TTYH1 – Protein tweety homolog 1 in Homo sapiens

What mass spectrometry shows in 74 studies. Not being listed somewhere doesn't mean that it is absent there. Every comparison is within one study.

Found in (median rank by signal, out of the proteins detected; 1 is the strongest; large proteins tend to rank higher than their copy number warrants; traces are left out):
- inner limiting membrane: #140 of 670 (1 study)
- perirhinal cortex: #580 of 4900 (1 study)
- entorhinal cortex: #600 of 4800 (1 study)
- cerebral cortex: #720 of 5500 (5 studies, 220 to 2000)
- dentate gyrus: #710 of 4900 (1 study)
- temporal cortex: #710 of 4800 (2 studies, 600 to 830)
- CA1 region of hippocampus: #800 of 5300 (1 study)
- epiretinal membrane: #370 of 1200 (1 study)
- cerebellum: #680 of 3700 (5 studies, 310 to 1500)
- substantia nigra: #790 of 4800 (3 studies, 680 to 1400)
- differentiated neural progenitor cells: #980 of 5900 (1 study)
- hippocampus: #900 of 4500 (4 studies, 590 to 1500)
- olfactory bulb: #740 of 3000 (2 studies, 330 to 1200)
- Purkinje cells: #810 of 3400 (1 study)
- LGG275 astrocytoma cells: #1000 of 5300 (1 study)
- white matter: #790 of 3100 (4 studies, 620 to 2400)
- premotor cortex: #890 of 3700 (1 study)
- brain: #1000 of 4700 (5 studies, 440 to 4100)
- brainstem: #960 of 4000 (1 study)
- parietal cortex: #930 of 3700 (1 study)
- frontal cortex: #950 of 3700 (5 studies, 600 to 1700)
- occipital cortex: #1100 of 3800 (1 study)
- medulla oblongata: #980 of 2900 (1 study)
- temporal lobe: #1200 of 3800 (1 study)
- prefrontal cortex: #1600 of 5000 (2 studies, 650 to 2400)
- sensorimotor cortex: #1400 of 3200 (1 study)
- high-grade glioma: #1700 of 4600 (1 study)
- middle temporal gyrus: #1500 of 3200 (1 study)
- neural stem cells: #2600 of 8400 (2 studies, 2200 to 3000)
- diffuse intrinsic pontine glioma cells: #1600 of 2600 (1 study)
- hippocampal graft (Homo sapiens with Mus musculus): #2900 of 7600 (1 study)
- brainstem organoids: #1800 of 3000 (1 study)
- pluripotent stem cell-derived neurons: #2300 of 4100 (1 study)
- cerebral organoids: #3000 of 6500 (6 studies, 1500 to 3500)
- brain organoids (Homo sapiens with Oropouche virus): #2800 of 5200 (1 study)
- cortical organoids: #3300 of 5500 (2 studies, 2500 to 4200)
- iPSC-derived neural cells: #4100 of 8300 (1 study)
- iPSC-derived dopaminergic neurons: #4300 of 8800 (1 study)
- telencephalic organoids: #3600 of 5900 (1 study)
- iPSC-derived astrocytes: #3800 of 6100 (2 studies, 2800 to 4800)
- midbrain organoids: #4000 of 6300 (1 study)
- iPSC-derived astrocytes (Homo sapiens with JC polyomavirus): #4500 of 7600 (1 study)
- medulloblastoma: #5100 of 8200 (1 study)
- medulloblastoma tumor: #5100 of 8300 (1 study)
- iPSC-derived neuronal cells: #5000 of 7600 (1 study)
- melanoma cells: #5100 of 7400 (1 study)

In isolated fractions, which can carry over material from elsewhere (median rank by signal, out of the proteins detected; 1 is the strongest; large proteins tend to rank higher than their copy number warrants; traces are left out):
- brain, extracellular vesicles: #380 of 2400 (2 studies, 160 to 600)
- cerebral organoids, extracellular vesicles: #300 of 1300 (1 study)
- iPSC-derived astrocytes, extracellular vesicles: #520 of 3600 (1 study)
- white matter, extracellular vesicles: #630 of 3500 (1 study)
- iPSC-derived astrocytes, extracellular vesicles (Homo sapiens with JC polyomavirus): #660 of 3600 (1 study)
- spinal cord, synaptoneurosomes: #880 of 5500 (1 study)
- hippocampus, RIPA buffer extract: #1000 of 4200 (1 study)
- cerebral cortex, microvessels: #1300 of 6100 (1 study)

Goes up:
- term vs second trimester gestation [extracellular vesicles isolated from human amniotic fluid]: 4.6× (n=6)
- Ngn2-induced neurons (18 days) vs hiPSCs [human hiPSC-derived Ngn2-induced neurons vs human hiPSCs]: 30× (n=2)
- neural progenitor cells vs pluripotent stem cells [neural progenitor cells differentiated from human induced pluripotent stem cells vs human induced pluripotent stem cells]: quantified only in NPC (n=6)
- day 3 vs day 0 of neuronal induction, 2D culture [human ReNcell neural stem cells differentiated into neurons]: 3.8× (n=2)
- day 8 vs day 0 of neuronal induction, 2D culture [human ReNcell neural stem cells differentiated into neurons]: 3.6× (n=2)
- day 18 vs day 0 of neuronal induction, 2D culture [human ReNcell neural stem cells differentiated into neurons]: 2.3× (n=2)
- day 3 vs day 0 of neuronal induction, 3D culture [human ReNcell neural stem cells differentiated into neurons]: 3.1× (n=2); this study has 2 more such comparisons

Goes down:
- STIL vs FOXJ1-negative epithelium [laser-microdissected epithelial cells from human fallopian tube lesions and high-grade serous carcinoma]: 2.1× (n=8)
- invasive carcinoma vs FOXJ1-negative epithelium [laser-microdissected epithelial cells from human fallopian tube lesions and high-grade serous carcinoma]: 2.1× (n=6)
- day 2 vs day 0 of neuronal differentiation [H9 human embryonic stem cells differentiating into induced neurons by NGN2 induction]: 4.6× (n=2)
- day 4 vs day 0 of neuronal differentiation [H9 human embryonic stem cells differentiating into induced neurons by NGN2 induction]: 1.8× (n=2)
- day 6 vs day 0 of neuronal differentiation [H9 human embryonic stem cells differentiating into induced neurons by NGN2 induction]: 1.5× (n=2)
- day 8 vs day 0 of neuronal differentiation [H9 human embryonic stem cells differentiating into induced neurons by NGN2 induction]: 4.8× (n=2); this study has 2 more such comparisons
- JC polyomavirus infection (day 14) vs mock infection [small extracellular vesicles from the supernatant of human iPSC-derived astrocytes]: 2.3× (n=4)
- JC polyomavirus infection (day 21) vs mock infection [small extracellular vesicles from the supernatant of human iPSC-derived astrocytes]: 2.7× (n=4)
- JC polyomavirus infection (day 28) vs mock infection [small extracellular vesicles from the supernatant of human iPSC-derived astrocytes]: 2.6× (n=4)
- TNFα and IL-1β stimulation (14 days) vs unstimulated [small extracellular vesicles from the supernatant of human iPSC-derived astrocytes]: 10× (n=5)

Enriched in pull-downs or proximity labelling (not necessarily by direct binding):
- endocytosed biotinylated capture vs control capture, hypoxia [streptavidin pull-downs from patient-derived glioblastoma culture U3047MG]: 11× (n=3)
- surface-biotinylated capture vs control capture, hypoxia [streptavidin pull-downs from patient-derived glioblastoma culture U3017MG]: 18× (n=3)
- endocytosed biotinylated capture vs control capture, hypoxia [streptavidin pull-downs from patient-derived glioblastoma culture U3017MG]: 4.6× (n=3)

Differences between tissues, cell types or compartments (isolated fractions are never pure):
- density fraction 4 (endo-lysosomal-enriched EVs) vs fraction 1 (plasma membrane-enriched EVs) [extracellular vesicles isolated by density gradient from postmortem brain tissue of individuals with Alzheimer's disease]: 1.7× higher (n=8)
- isolated cerebral vessels vs bulk cortical tissue [cortical brain tissue of healthy adult humans]: 3.3× lower (n=4)
- cultured fibroblasts vs cultured keratinocytes [Homo sapiens]: quantified only in keratinocytes (n=5)
- FOXJ1-positive vs FOXJ1-negative epithelium [laser-microdissected epithelial cells from human fallopian tube lesions and high-grade serous carcinoma]: 1.7× lower (n=25)
- nucleus vs cytosol [human neural stem cells]: 1.9× higher (n=4)

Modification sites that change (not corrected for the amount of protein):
- S448 phosphorylation (Q9H313): 4 days vs 0 min of differentiation [human pluripotent stem cells differentiating into cerebral organoids]: 2.7× higher (n=4)
- S448 phosphorylation (Q9H313): 8 days vs 0 min of differentiation [human pluripotent stem cells differentiating into cerebral organoids]: 3× higher (n=4)